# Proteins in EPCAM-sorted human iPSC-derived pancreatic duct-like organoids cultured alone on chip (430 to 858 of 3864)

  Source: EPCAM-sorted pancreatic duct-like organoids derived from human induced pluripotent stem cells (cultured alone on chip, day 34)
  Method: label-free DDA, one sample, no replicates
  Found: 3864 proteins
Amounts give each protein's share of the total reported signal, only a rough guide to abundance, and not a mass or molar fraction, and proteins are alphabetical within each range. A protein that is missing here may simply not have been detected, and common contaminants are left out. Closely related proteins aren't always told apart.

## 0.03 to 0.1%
gene name,accession,name
ABHD11,Q8NFV4,sn-1-specific diacylglycerol lipase ABHD11
ACAA2,P42765,"3-ketoacyl-CoA thiolase, mitochondrial"
ACAT1,P24752,"Acetyl-CoA acetyltransferase, mitochondrial"
ACSS2,Q9NR19,"Acetyl-coenzyme A synthetase, cytoplasmic"
ACTL6A,O96019,Actin-like protein 6A
ACTR2,P61160,Actin-related protein 2
AGL,P35573,Glycogen debranching enzyme
AKR7A2,O43488,Aflatoxin B1 aldehyde reductase member 2
ANXA11,P50995,Annexin A11
AP1B1,Q10567,AP-1 complex subunit beta-1
APOE,P02649,Apolipoprotein E
ARHGAP1,Q07960,Rho GTPase-activating protein 1
ARPC4,P59998,Actin-related protein 2/3 complex subunit 4
ASL,P04424,Argininosuccinate lyase
ATP5F1C,P36542,"ATP synthase F(1) complex subunit gamma, mitochondrial"
CCAR2,Q8N163,Cell cycle and apoptosis regulator protein 2
CD276,Q5ZPR3,CD276 antigen
CD59,P13987,CD59 glycoprotein
CDH1,P12830,Cadherin-1
COL6A2,P12110,Collagen alpha-2(VI) chain
COPB1,P53618,Coatomer subunit beta
COX4I1,P13073,"Cytochrome c oxidase subunit 4 isoform 1, mitochondrial"
CPE,P16870,Carboxypeptidase E
CPS1,P31327,"Carbamoyl-phosphate synthase [ammonia], mitochondrial"
CPSF2,Q9P2I0,Cleavage and polyadenylation specificity factor subunit 2
CRYZ,Q08257,Quinone oxidoreductase
CTNNB1,P35222,Catenin beta-1
CTSC,P53634,Dipeptidyl peptidase 1
CYB5B,O43169,Cytochrome b5 type B
CYP51A1,Q16850,Lanosterol 14-alpha demethylase
DAD1,P61803,Dolichyl-diphosphooligosaccharide--protein glycosyltransferase subunit DAD1
DARS1,P14868,"Aspartate--tRNA ligase, cytoplasmic"
DDX39B,Q13838,Spliceosome RNA helicase DDX39B
DHRS11,Q6UWP2,Dehydrogenase/reductase SDR family member 11
DLAT,P10515,"Dihydrolipoyllysine-residue acetyltransferase component of pyruvate dehydrogenase complex, mitochondrial"
DLST,P36957,"Dihydrolipoyllysine-residue succinyltransferase component of 2-oxoglutarate dehydrogenase complex, mitochondrial"
DST,Q03001,Dystonin
EEF1D,P29692,Elongation factor 1-delta
ERAP1,Q9NZ08,Endoplasmic reticulum aminopeptidase 1
ERP29,P30040,Endoplasmic reticulum resident protein 29
ESYT1,Q9BSJ8,Extended synaptotagmin-1
FKBP9,O95302,Peptidyl-prolyl cis-trans isomerase FKBP9
FTH1,P02794,Ferritin heavy chain
GARS1,P41250,Glycine--tRNA ligase
GART,P22102,Trifunctional purine biosynthetic protein adenosine-3
GCN1,Q92616,Stalled ribosome sensor GCN1
GMPS,P49915,GMP synthase [glutamine-hydrolyzing]
GNS,P15586,N-acetylglucosamine-6-sulfatase
GPS1,Q13098,COP9 signalosome complex subunit 1
GRHPR,Q9UBQ7,Glyoxylate reductase/hydroxypyruvate reductase
GSDME,O60443,Gasdermin-E
GSTM3,P21266,Glutathione S-transferase Mu 3
HADH,Q16836,"Hydroxyacyl-coenzyme A dehydrogenase, mitochondrial"
HM13,Q8TCT9,Signal peptide peptidase
HSD17B12,Q53GQ0,Very-long-chain 3-oxoacyl-CoA reductase
HSD17B4,P51659,Peroxisomal multifunctional enzyme type 2
HSPB1,P04792,Heat shock protein beta-1
HUWE1,Q7Z6Z7,E3 ubiquitin-protein ligase HUWE1
IDH2,P48735,"Isocitrate dehydrogenase [NADP], mitochondrial"
LASP1,Q14847,LIM and SH3 domain protein 1
LCP1,P13796,Plastin-2
LMNB1,P20700,Lamin-B1
MAT2A,P31153,S-adenosylmethionine synthase isoform type-2
MLEC,Q14165,Malectin
MPST,P25325,3-mercaptopyruvate sulfurtransferase
MSN,P26038,Moesin
NAPRT,Q6XQN6,Nicotinate phosphoribosyltransferase
NASP,P49321,Nuclear autoantigenic sperm protein
NAXE,Q8NCW5,NAD(P)H-hydrate epimerase
NEU1,Q99519,Sialidase-1
NNT,Q13423,"NAD(P) transhydrogenase, mitochondrial"
NSUN2,Q08J23,RNA cytosine C(5)-methyltransferase NSUN2
NT5C2,P49902,Cytosolic purine 5'-nucleotidase
NUCB1,Q02818,Nucleobindin-1
PAFAH1B2,P68402,Platelet-activating factor acetylhydrolase IB subunit alpha2
PAICS,P22234,Bifunctional phosphoribosylaminoimidazole carboxylase/phosphoribosylaminoimidazole succinocarboxamide synthetase
PDLIM5,Q96HC4,PDZ and LIM domain protein 5
PFAS,O15067,Phosphoribosylformylglycinamidine synthase
PFKL,P17858,"ATP-dependent 6-phosphofructokinase, liver type"
PGRMC2,O15173,Membrane-associated progesterone receptor component 2
PLS3,P13797,Plastin-3
PNP,P00491,Purine nucleoside phosphorylase
PRMT1,Q99873,Protein arginine N-methyltransferase 1
PSMA2,P25787,Proteasome subunit alpha type-2
PSMA3,P25788,Proteasome subunit alpha type-3
PSMA6,P60900,Proteasome subunit alpha type-6
PSMA7,O14818,Proteasome subunit alpha type-7
PSMC2,P35998,26S proteasome regulatory subunit 7
PSMC4,P43686,26S proteasome regulatory subunit 6B
PSMC6,P62333,26S proteasome regulatory subunit 10B
PTGES3,Q15185,Prostaglandin E synthase 3
PTPA,Q15257,Serine/threonine-protein phosphatase 2A activator
RALY,Q9UKM9,RNA-binding protein Raly
RARS1,P54136,"Arginine--tRNA ligase, cytoplasmic"
RPL13,P26373,Large ribosomal subunit protein eL13
RPL14,P50914,Large ribosomal subunit protein eL14
RPL17,P18621,Large ribosomal subunit protein uL22
RPL18A,Q02543,Large ribosomal subunit protein eL20
RPL23A,P62750,Large ribosomal subunit protein uL23
RPL27,P61353,Large ribosomal subunit protein eL27
RPS23,P62266,Small ribosomal subunit protein uS12
RPS25,P62851,Small ribosomal subunit protein eS25
RPS4Y1,P22090,"Small ribosomal subunit protein eS4, Y isoform 1"
RPS5,P46782,Small ribosomal subunit protein uS7
RPS6,P62753,Small ribosomal subunit protein eS6
RPS7,P62081,Small ribosomal subunit protein eS7
S100A8,P05109,Protein S100-A8
SCP2,P22307,Sterol carrier protein 2
SEC22B,O75396,Vesicle-trafficking protein SEC22b
SERPINB1,P30740,Leukocyte elastase inhibitor
SFN,P31947,14-3-3 protein sigma
SLC25A24,Q6NUK1,Mitochondrial adenyl nucleotide antiporter SLC25A24
SND1,Q7KZF4,Staphylococcal nuclease domain-containing protein 1
SRI,P30626,Sorcin
ST13,P50502,Hsc70-interacting protein
TM9SF2,Q99805,Transmembrane 9 superfamily member 2
TPM3,P06753,Tropomyosin alpha-3 chain
TPP2,P29144,Tripeptidyl-peptidase 2
TSPAN8,P19075,Tetraspanin-8
TUBB3,Q13509,Tubulin beta-3 chain
TUFM,P49411,"Elongation factor Tu, mitochondrial"
TXN,P10599,Thioredoxin
VPS29,Q9UBQ0,Vacuolar protein sorting-associated protein 29
YWHAH,Q04917,14-3-3 protein eta

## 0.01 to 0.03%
gene,accession,protein name
AACS,Q86V21,Acetoacetyl-CoA synthetase
ACAA1,P09110,"3-ketoacyl-CoA thiolase, peroxisomal"
ACOX1,Q15067,Peroxisomal acyl-coenzyme A oxidase 1
ACP2,P11117,Lysosomal acid phosphatase
ACTR1A,P61163,Alpha-centractin
ADD3,Q9UEY8,Gamma-adducin
ADSL,P30566,Adenylosuccinate lyase
AHCYL1,O43865,S-adenosylhomocysteine hydrolase-like protein 1
AIFM1,O95831,"Apoptosis-inducing factor 1, mitochondrial"
AIFM2,Q9BRQ8,Ferroptosis suppressor protein 1
AKAP1,Q92667,"A-kinase anchor protein 1, mitochondrial"
ALCAM,Q13740,CD166 antigen
ALDH16A1,Q8IZ83,Aldehyde dehydrogenase family 16 member A1
ALDH3A2,P51648,Aldehyde dehydrogenase family 3 member A2
ALDH6A1,Q02252,"Methylmalonate-semialdehyde/malonate-semialdehyde dehydrogenase [acylating], mitochondrial"
AP1G1,O43747,AP-1 complex subunit gamma-1
AP2A1,O95782,AP-2 complex subunit alpha-1
AP2B1,P63010,AP-2 complex subunit beta
API5,Q9BZZ5,Apoptosis inhibitor 5
ARF5,P84085,ADP-ribosylation factor 5
ARL3,P36405,ADP-ribosylation factor-like protein 3
ARSA,P15289,Arylsulfatase A
ASNS,P08243,Asparagine synthetase [glutamine-hydrolyzing]
ATL3,Q6DD88,Atlastin-3
ATP1B3,P54709,Sodium/potassium-transporting ATPase subunit beta-3
ATP5MG,O75964,"ATP synthase F(0) complex subunit g, mitochondrial"
ATP6V0D1,P61421,V-type proton ATPase subunit d 1
ATP6V1C1,P21283,V-type proton ATPase subunit C 1
ATP6V1E1,P36543,V-type proton ATPase subunit E 1
BLMH,Q13867,Bleomycin hydrolase
BLVRB,P30043,Flavin reductase (NADPH)
BSG,P35613,Basigin
C11orf54,Q9H0W9,Ester hydrolase C11orf54
C1QBP,Q07021,"Complement component 1 Q subcomponent-binding protein, mitochondrial"
CAPG,P40121,Macrophage-capping protein
CAPZA1,P52907,F-actin-capping protein subunit alpha-1
CAPZA2,P47755,F-actin-capping protein subunit alpha-2
CBR1,P16152,Carbonyl reductase [NADPH] 1
CCDC6,Q16204,Coiled-coil domain-containing protein 6
CD2AP,Q9Y5K6,CD2-associated protein
CD44,P16070,CD44 antigen
CD81,P60033,CD81 antigen
CGN,Q9P2M7,Cingulin
CHGA,P10645,Chromogranin-A
CIRBP,Q14011,Cold-inducible RNA-binding protein
CLDN6,P56747,Claudin-6
CLU,P10909,Clusterin
CMPK1,P30085,UMP-CMP kinase
CNN2,Q99439,Calponin-2
COLGALT1,Q8NBJ5,Procollagen galactosyltransferase 1
COMT,P21964,Catechol O-methyltransferase
CPNE3,O75131,Copine-3
CTNND1,O60716,Catenin delta-1
CTSZ,Q9UBR2,Cathepsin Z
CUTA,O60888,Protein CutA
CYB5A,P00167,Cytochrome b5
CYRIB,Q9NUQ9,CYFIP-related Rac1 interactor B
DCAF8,Q5TAQ9,DDB1- and CUL4-associated factor 8
DCTN1,Q14203,Dynactin subunit 1
DCTN2,Q13561,Dynactin subunit 2
DDAH1,O94760,"N(G),N(G)-dimethylarginine dimethylaminohydrolase 1"
DHRS7,Q9Y394,Dehydrogenase/reductase SDR family member 7
DIABLO,Q9NR28,Diablo IAP-binding mitochondrial protein
DNM1L,O00429,Dynamin-1-like protein
DNPEP,Q9ULA0,Aspartyl aminopeptidase
DSG2,Q14126,Desmoglein-2
EBP,Q15125,"3-beta-hydroxysteroid-Delta(8),Delta(7)-isomerase"
ECHS1,P30084,"Enoyl-CoA hydratase, mitochondrial"
ECI1,P42126,"Enoyl-CoA delta isomerase 1, mitochondrial"
EFTUD2,Q15029,116 kDa U5 small nuclear ribonucleoprotein component
EIF3L,Q9Y262,Eukaryotic translation initiation factor 3 subunit L
EIF4A2,Q14240,Eukaryotic initiation factor 4A-II
EIF4G1,Q04637,Eukaryotic translation initiation factor 4 gamma 1
EIF5A,P63241,Eukaryotic translation initiation factor 5A-1
ELAVL1,Q15717,ELAV-like protein 1
ENDOD1,O94919,Endonuclease domain-containing 1 protein
EPHX2,P34913,Bifunctional epoxide hydrolase 2
EPRS1,P07814,Bifunctional glutamate/proline--tRNA ligase
ERGIC1,Q969X5,Endoplasmic reticulum-Golgi intermediate compartment protein 1
F11R,Q9Y624,Junctional adhesion molecule A
FAM3C,Q92520,Protein FAM3C
FKBP4,Q02790,Peptidyl-prolyl cis-trans isomerase FKBP4
FN1,P02751,Fibronectin
FUBP1,Q96AE4,Far upstream element-binding protein 1
FUCA2,Q9BTY2,Plasma alpha-L-fucosidase
FUS,P35637,RNA-binding protein FUS
GAA,P10253,Lysosomal alpha-glucosidase
GBA1,P04062,Lysosomal acid glucosylceramidase
GBE1,Q04446,"1,4-alpha-glucan-branching enzyme"
GCLC,P48506,Glutamate--cysteine ligase catalytic subunit
GDI1,P31150,Rab GDP dissociation inhibitor alpha
GET3,O43681,ATPase GET3
GFPT1,Q06210,Glutamine--fructose-6-phosphate aminotransferase [isomerizing] 1
GGCT,O75223,Gamma-glutamylcyclotransferase
GLRX3,O76003,Glutaredoxin-3
GNAI2,P04899,Guanine nucleotide-binding protein G(i) subunit alpha-2
GNB1,P62873,Guanine nucleotide-binding protein G(I)/G(S)/G(T) subunit beta-1
GNG12,Q9UBI6,Guanine nucleotide-binding protein G(I)/G(S)/G(O) subunit gamma-12
GNG5,P63218,Guanine nucleotide-binding protein G(I)/G(S)/G(O) subunit gamma-5
GPD2,P43304,"Glycerol-3-phosphate dehydrogenase, mitochondrial"
GTF2E2,P29084,Transcription initiation factor IIE subunit beta
GUSB,P08236,Beta-glucuronidase
H1-0,P07305,Histone H1.0
H1-5,P16401,Histone H1.5
H2BC18,Q5QNW6,Histone H2B type 2-F
HDLBP,Q00341,Vigilin
HEBP1,Q9NRV9,Heme-binding protein 1
HMGB1,P09429,High mobility group protein B1
HMGCL,P35914,"Hydroxymethylglutaryl-CoA lyase, mitochondrial"
HNRNPA0,Q13151,Heterogeneous nuclear ribonucleoprotein A0
HNRNPD,Q14103,Heterogeneous nuclear ribonucleoprotein D0
HNRNPDL,O14979,Heterogeneous nuclear ribonucleoprotein D-like
HNRNPH1,P31943,Heterogeneous nuclear ribonucleoprotein H
HNRNPH2,P55795,Heterogeneous nuclear ribonucleoprotein H2
HNRNPH3,P31942,Heterogeneous nuclear ribonucleoprotein H3
HNRNPR,O43390,Heterogeneous nuclear ribonucleoprotein R
HNRNPUL2,Q1KMD3,Heterogeneous nuclear ribonucleoprotein U-like protein 2
HSD17B11,Q8NBQ5,Estradiol 17-beta-dehydrogenase 11
HSPH1,Q92598,Heat shock protein 105 kDa
HTATIP2,Q9BUP3,Protein HTATIP2
IARS1,P41252,"Isoleucine--tRNA ligase, cytoplasmic"
IDH3A,P50213,"Isocitrate dehydrogenase [NAD] subunit alpha, mitochondrial"
IGF2BP2,Q9Y6M1,Insulin-like growth factor 2 mRNA-binding protein 2
IGF2BP3,O00425,Insulin-like growth factor 2 mRNA-binding protein 3
IMPA1,P29218,Inositol monophosphatase 1
IMPDH2,P12268,Inosine-5'-monophosphate dehydrogenase 2
IPO7,O95373,Importin-7
IPO9,Q96P70,Importin-9
ISOC1,Q96CN7,Isochorismatase domain-containing protein 1
ITGA6,P23229,Integrin alpha-6
IVD,P26440,"Isovaleryl-CoA dehydrogenase, mitochondrial"
IVL,P07476,Involucrin
KARS1,Q15046,Lysine--tRNA ligase
KIF5B,P33176,Kinesin-1 heavy chain
LYPLA1,O75608,Acyl-protein thioesterase 1
LYPLA2,O95372,Acyl-protein thioesterase 2
MACF1,Q9UPN3,"Microtubule-actin cross-linking factor 1, isoforms 1/2/3/4/5"
MACROH2A1,O75367,Core histone macro-H2A.1
MAN2B1,O00754,Lysosomal alpha-mannosidase
MAOA,P21397,Amine oxidase [flavin-containing] A
MARS1,P56192,"Methionine--tRNA ligase, cytoplasmic"
MATR3,P43243,Matrin-3
MCM7,P33993,DNA replication licensing factor MCM7
MGST3,O14880,"Glutathione S-transferase 3, mitochondrial"
MT-CO2,P00403,Cytochrome c oxidase subunit 2
MTAP,Q13126,S-methyl-5'-thioadenosine phosphorylase
MTCH2,Q9Y6C9,Mitochondrial carrier homolog 2
MTR,Q99707,Methionine synthase
MYH10,P35580,Myosin-10
MYH14,Q7Z406,Myosin-14
MYL6,P60660,Myosin light polypeptide 6
MYO1B,O43795,Unconventional myosin-Ib
MYO1C,O00159,Unconventional myosin-Ic
NAE1,Q13564,NEDD8-activating enzyme E1 regulatory subunit
NAGK,Q9UJ70,N-acetyl-D-glucosamine kinase
NAGLU,P54802,Alpha-N-acetylglucosaminidase
NANS,Q9NR45,N-acetylneuraminate-9-phosphate synthase
NAPA,P54920,Alpha-soluble NSF attachment protein
NCLN,Q969V3,BOS complex subunit NCLN
NCSTN,Q92542,Nicastrin
NDUFS1,P28331,"NADH-ubiquinone oxidoreductase 75 kDa subunit, mitochondrial"
NHERF1,O14745,Na(+)/H(+) exchange regulatory cofactor NHE-RF1
NIT2,Q9NQR4,Omega-amidase NIT2
NME1,P15531,Nucleoside diphosphate kinase A
NMES1,Q9C002,Normal mucosa of esophagus-specific gene 1 protein
NOMO2,Q5JPE7,BOS complex subunit NOMO2
NONO,Q15233,Non-POU domain-containing octamer-binding protein
NPC1,O15118,NPC intracellular cholesterol transporter 1
NPTN,Q9Y639,Neuroplastin
NSF,P46459,Vesicle-fusing ATPase
NT5DC1,Q5TFE4,5'-nucleotidase domain-containing protein 1
NUDCD1,Q96RS6,NudC domain-containing protein 1
NUP54,Q7Z3B4,Nucleoporin p54
P4HA1,P13674,Prolyl 4-hydroxylase subunit alpha-1
PABPC4,Q13310,Polyadenylate-binding protein 4
PAFAH1B1,P43034,Platelet-activating factor acetylhydrolase IB subunit beta
PBLD,P30039,Phenazine biosynthesis-like domain-containing protein
PCK2,Q16822,"Phosphoenolpyruvate carboxykinase [GTP], mitochondrial"
PDCD6,O75340,Programmed cell death protein 6
PDHA1,P08559,"Pyruvate dehydrogenase E1 component subunit alpha, somatic form, mitochondrial"
PDHB,P11177,"Pyruvate dehydrogenase E1 component subunit beta, mitochondrial"
PDLIM1,O00151,PDZ and LIM domain protein 1
PFKM,P08237,"ATP-dependent 6-phosphofructokinase, muscle type"
PGM1,P36871,Phosphoglucomutase-1
PGM2,Q96G03,Phosphopentomutase
PITPNB,P48739,Phosphatidylinositol transfer protein beta isoform
PLA2G15,Q8NCC3,Lysosomal phospholipase A and acyltransferase
PLBD2,Q8NHP8,Putative phospholipase B-like 2
PPA1,Q15181,Inorganic pyrophosphatase
PPA2,Q9H2U2,"Inorganic pyrophosphatase 2, mitochondrial"
PPCS,Q9HAB8,Phosphopantothenate--cysteine ligase
PPL,O60437,Periplakin
PRDX4,Q13162,Peroxiredoxin-4
PRDX5,P30044,"Peroxiredoxin-5, mitochondrial"
PRKAR2A,P13861,cAMP-dependent protein kinase type II-alpha regulatory subunit
PRMT5,O14744,Protein arginine N-methyltransferase 5
PRPF8,Q6P2Q9,Pre-mRNA-processing-splicing factor 8
PRRC1,Q96M27,Protein PRRC1
PRXL2A,Q9BRX8,Peroxiredoxin-like 2A
PSMA5,P28066,Proteasome subunit alpha type-5
PSMB1,P20618,Proteasome subunit beta type-1
PSMB3,P49720,Proteasome subunit beta type-3
PSMB4,P28070,Proteasome subunit beta type-4
PSMB5,P28074,Proteasome subunit beta type-5
PSMB6,P28072,Proteasome subunit beta type-6
PSMB7,Q99436,Proteasome subunit beta type-7
PSMC1,P62191,26S proteasome regulatory subunit 4
PSMC3,P17980,26S proteasome regulatory subunit 6A
PSMC5,P62195,26S proteasome regulatory subunit 8
PSMD3,O43242,26S proteasome non-ATPase regulatory subunit 3
PSMD5,Q16401,26S proteasome non-ATPase regulatory subunit 5
PSMD6,Q15008,26S proteasome non-ATPase regulatory subunit 6
PSMD8,P48556,26S proteasome non-ATPase regulatory subunit 8
PTGR1,Q14914,Prostaglandin reductase 1
PYGL,P06737,"Glycogen phosphorylase, liver form"
RAB14,P61106,Ras-related protein Rab-14
RAB2A,P61019,Ras-related protein Rab-2A
RAB5C,P51148,Ras-related protein Rab-5C
RANGAP1,P46060,Ran GTPase-activating protein 1
RCN1,Q15293,Reticulocalbin-1
REEP5,Q00765,Receptor expression-enhancing protein 5
RO60,P10155,RNA-binding protein RO60
RPL11,P62913,Large ribosomal subunit protein uL5
RPL19,P84098,Large ribosomal subunit protein eL19
RPL21,P46778,Large ribosomal subunit protein eL21
RPL22,P35268,Large ribosomal subunit protein eL22
RPL23,P62829,Large ribosomal subunit protein uL14
RPL27A,P46776,Large ribosomal subunit protein uL15
RPL28,P46779,Large ribosomal subunit protein eL28
RPL30,P62888,Large ribosomal subunit protein eL30
RPL31,P62899,Large ribosomal subunit protein eL31
RPL32,P62910,Large ribosomal subunit protein eL32
RPL34,P49207,Large ribosomal subunit protein eL34
RPL35,P42766,Large ribosomal subunit protein uL29
RPL35A,P18077,Large ribosomal subunit protein eL33
RPL9,P32969,Large ribosomal subunit protein uL6
RPS10,P46783,Small ribosomal subunit protein eS10
RPS12,P25398,Small ribosomal subunit protein eS12
RPS14,P62263,Small ribosomal subunit protein uS11
RPS15A,P62244,Small ribosomal subunit protein uS8
RPS17,P08708,Small ribosomal subunit protein eS17
RPS18,P62269,Small ribosomal subunit protein uS13
RPS19,P39019,Small ribosomal subunit protein eS19
RPS24,P62847,Small ribosomal subunit protein eS24
RPS26,P62854,Small ribosomal subunit protein eS26
RTN3,O95197,Reticulon-3
RTRAF,Q9Y224,"RNA transcription, translation and transport factor protein"
RUVBL2,Q9Y230,RuvB-like 2
S100A10,P60903,Protein S100-A10
S100A16,Q96FQ6,Protein S100-A16
S100A9,P06702,Protein S100-A9
SDHA,P31040,"Succinate dehydrogenase [ubiquinone] flavoprotein subunit, mitochondrial"
SEC23A,Q15436,Protein transport protein Sec23A
SEC24A,O95486,Protein transport protein Sec24A
SEC24C,P53992,Protein transport protein Sec24C
SEC61A1,P61619,Protein transport protein Sec61 subunit alpha isoform 1
SELENBP1,Q13228,Methanethiol oxidase
SFPQ,P23246,"Splicing factor, proline- and glutamine-rich"
SFXN1,Q9H9B4,Sideroflexin-1
SKP1,P63208,S-phase kinase-associated protein 1
SLC25A1,P53007,"Tricarboxylate transport protein, mitochondrial"
SLC25A13,Q9UJS0,"Electrogenic aspartate/glutamate antiporter SLC25A13, mitochondrial"
SLC25A5,P05141,ADP/ATP translocase 2
SMS,P52788,Spermine synthase
SNRNP200,O75643,U5 small nuclear ribonucleoprotein 200 kDa helicase
SNRNP70,P08621,U1 small nuclear ribonucleoprotein 70 kDa
SNRPD1,P62314,Small nuclear ribonucleoprotein Sm D1
SNRPD2,P62316,Small nuclear ribonucleoprotein Sm D2
SPINT1,O43278,Kunitz-type protease inhibitor 1
SSR1,P43307,Translocon-associated protein subunit alpha
STAT1,P42224,Signal transducer and activator of transcription 1-alpha/beta
STAT3,P40763,Signal transducer and activator of transcription 3
STRAP,Q9Y3F4,Serine-threonine kinase receptor-associated protein
STRN,O43815,Striatin
SUCLA2,Q9P2R7,"Succinate--CoA ligase [ADP-forming] subunit beta, mitochondrial"
SUCLG1,P53597,"Succinate--CoA ligase [ADP/GDP-forming] subunit alpha, mitochondrial"
SULT1E1,P49888,Sulfotransferase 1E1
SURF4,O15260,Surfeit locus protein 4
SYNCRIP,O60506,Heterogeneous nuclear ribonucleoprotein Q
TARDBP,Q13148,TAR DNA-binding protein 43
TARS1,P26639,"Threonine--tRNA ligase 1, cytoplasmic"
TBCA,O75347,Tubulin-specific chaperone A
TFG,Q92734,Protein TFG
TMED5,Q9Y3A6,Transmembrane emp24 domain-containing protein 5
TMED7,Q9Y3B3,Transmembrane emp24 domain-containing protein 7
TMEM43,Q9BTV4,Transmembrane protein 43
TMX1,Q9H3N1,Thioredoxin-related transmembrane protein 1
TNPO1,Q92973,Transportin-1
TPR,P12270,Nucleoprotein TPR
TRAP1,Q12931,"Heat shock protein 75 kDa, mitochondrial"
TSN,Q15631,Translin
TTLL12,Q14166,Tubulin--tyrosine ligase-like protein 12
TWF1,Q12792,Twinfilin-1
UBA3,Q8TBC4,NEDD8-activating enzyme E1 catalytic subunit
UBE2D3,P61077,Ubiquitin-conjugating enzyme E2 D3
UBE2I,P63279,SUMO-conjugating enzyme UBC9
UBE2K,P61086,Ubiquitin-conjugating enzyme E2 K
UBR4,Q5T4S7,E3 ubiquitin-protein ligase UBR4
UFL1,O94874,E3 UFM1-protein ligase 1
UQCRFS1,P47985,"Cytochrome b-c1 complex subunit Rieske, mitochondrial"
USP9X,Q93008,Ubiquitin carboxyl-terminal hydrolase 9X
VAPA,Q9P0L0,Vesicle-associated membrane protein-associated protein A
VPS26A,O75436,Vacuolar protein sorting-associated protein 26A
WDR36,Q8NI36,WD repeat-containing protein 36
XPO7,Q9UIA9,Exportin-7